Title: Rattus norvegicus Guanine nucleotide-binding protein G(i) subunit alpha-2 (Gnai2)

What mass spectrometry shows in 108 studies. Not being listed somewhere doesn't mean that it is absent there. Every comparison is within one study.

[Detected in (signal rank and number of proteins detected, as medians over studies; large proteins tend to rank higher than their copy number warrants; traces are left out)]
lung | #71 of 5100 (3 studies, 33 to 92)
spleen | #93 of 2600 (1 study)
medial amygdala | #140 of 4500 (1 study)
trigeminal ganglion | #150 of 4800 (1 study)
cerebellar white matter | #150 of 4900 (1 study)
frontal cortex | #180 of 5800 (2 studies, 140 to 220)
cochlea | #120 of 2000 (1 study)
cerebellum molecular layer | #180 of 5100 (1 study)
biotube graft | #120 of 1600 (1 study)
spinal cord | #230 of 5500 (4 studies, 120 to 1000)
bone marrow mesenchymal stromal cells | #310 of 7300 (1 study)
glomerulus | #280 of 6200 (1 study)
cultured neuronal cells | #300 of 6300 (1 study)
nucleus accumbens | #290 of 5900 (2 studies, 160 to 410)
retina | #100 of 690 (1 study)
cardiomyocyte-neuron co-culture | #190 of 2500 (1 study)
atrial cardiomyocytes | #290 of 4400 (1 study)
NR8383 cells | #270 of 3700 (2 studies, 220 to 320)
thymus | #300 of 3800 (1 study)
oligodendrocyte precursor cells | #290 of 3400 (1 study)
hippocampus | #360 of 4400 (9 studies, middle half 330 to 690)
skin | #150 of 780 (1 study)
NR8383 macrophages | #210 of 1300 (1 study)
medial prefrontal cortex | #400 of 4500 (1 study)
cerebral cortex | #380 of 3900 (1 study)
R28 cells | #410 of 4200 (1 study)
cortical neurons | #360 of 3300 (2 studies, 240 to 490)
tendon | #100 of 220 (1 study)
INS-1E cells | #560 of 6300 (2 studies, 260 to 870)
brain | #410 of 3300 (8 studies, middle half 320 to 560)
left atrium | #540 of 5600 (1 study)
right atrium | #560 of 5700 (1 study)
cardiac fibroblasts | #390 of 2800 (1 study)
blood | #280 of 1400 (1 study)
right ventricle | #440 of 3200 (2 studies, 360 to 520)
astrocytes | #370 of 2200 (2 studies, 290 to 460)
Sertoli cells | #550 of 4400 (1 study)
testis | #460 of 3000 (4 studies, 200 to 1100)
kidney tubules | #650 of 5900 (1 study)
C6 cells | #280 of 1100 (2 studies, 230 to 320)
neocortex | #490 of 3300 (1 study)
periodontal ligament | #210 of 600 (1 study)
skeletal muscle | #440 of 2600 (2 studies, 400 to 480)
kidney | #550 of 4000 (6 studies, 230 to 1100)
heart ventricle | #420 of 2100 (1 study)
left ventricle | #710 of 5400 (1 study)
heart | #710 of 4000 (11 studies, middle half 580 to 860)
spinal dorsal horn | #530 of 1700 (1 study)
heart left ventricle | #740 of 3300 (4 studies, 560 to 1300)
prostate | #820 of 3900 (1 study)
neurointermediate lobe of pituitary | #1200 of 7400 (2 studies, 1000 to 1400)
INS-1 cells | #1000 of 5000 (1 study)
INS-1 832/13 cells | #890 of 3200 (1 study)
PC12 cells | #940 of 3600 (1 study)
lateral septum | #1000 of 3800 (1 study)
cardiomyocytes | #1000 of 3500 (4 studies, 420 to 2000)
liver | #1100 of 3300 (12 studies, middle half 930 to 1400)
heart primordium | #1800 of 7200 (1 study)
primitive heart tube | #1800 of 7100 (1 study)
muscle | #820 of 1400 (1 study)
urine | #970 of 1900 (1 study)
spermatids | #1900 of 4200 (1 study)
ovary | #1500 of 2400 (1 study)
spermatocytes | #2000 of 4300 (1 study)
submandibular gland | #2300 of 4700 (1 study)

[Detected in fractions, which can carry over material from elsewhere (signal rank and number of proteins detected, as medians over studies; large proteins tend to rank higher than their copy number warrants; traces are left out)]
striatum, membranes | #48 of 2400 (1 study)
frontal cortex, synaptosomes | #97 of 6700 (1 study)
cardiomyocytes, membranes and myofilaments | #60 of 1500 (1 study)
prefrontal cortex, synaptosomes | #100 of 1800 (1 study)
cultured neuronal cells, culture medium | #150 of 2900 (1 study)
hippocampus, synaptoneurosomes | #170 of 3800 (1 study)
cultured neurons, membranes | #150 of 2300 (1 study)
L6 myoblasts, membranes | #290 of 6200 (1 study)
INS-1E cells, nucleus | #370 of 9300 (1 study)
INS-1E cells, membranes | #400 of 9300 (1 study)
PC12 cells, culture medium | #170 of 1600 (2 studies, 170 to 180)
prefrontal cortex, synaptosol | #140 of 850 (1 study)
hippocampus, synaptosomes | #260 of 2100 (1 study)
prefrontal cortex, non-synaptic mitochondria | #220 of 960 (1 study)
brain, synaptic vesicles | #380 of 2300 (2 studies, 130 to 620)
liver, microsomes | #880 of 5400 (1 study)

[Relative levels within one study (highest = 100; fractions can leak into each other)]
lung 100, brain 95, spleen 53, kidney 36, down to liver 10
lung 100, kidney 45, skeletal muscle 31, testis 30
brain 100, kidney 46, testis 44, liver 22
fractions of INS-1E cells: nucleus 100, membranes 56, whole 23, cytoplasm 4

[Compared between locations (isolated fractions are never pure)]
brain vs liver, in Rattus norvegicus: 4.4x higher (n=3)
cardiac fibroblasts vs cardiomyocytes, in Rattus norvegicus: 1.9x higher (n=3)
cytoplasm vs total lysate, in Rattus norvegicus INS-1E cells: 7.7x lower (n=3)
membrane fraction vs total lysate, in Rattus norvegicus INS-1E cells: 1.9x higher (n=3)
nucleus vs total lysate, in Rattus norvegicus INS-1E cells: 4.1x higher (n=3)
kidney vs lung, in Rattus norvegicus: 2.5x lower (n=8, technical repeats)
kidney vs liver, in Rattus norvegicus: 2x higher (n=3)
tubules vs glomeruli, after ex vivo perifusion, in Rattus norvegicus: 2.4x lower (n=3)
liver vs brain, in Rattus norvegicus: 9.7x lower (n=8, technical repeats)
lung vs kidney, in Rattus norvegicus: 2.1x higher (n=4)
testis vs liver, both fresh frozen, in Rattus norvegicus: 2.3x higher (n=4)
testis vs liver, in Rattus norvegicus: 2.1x higher (n=3)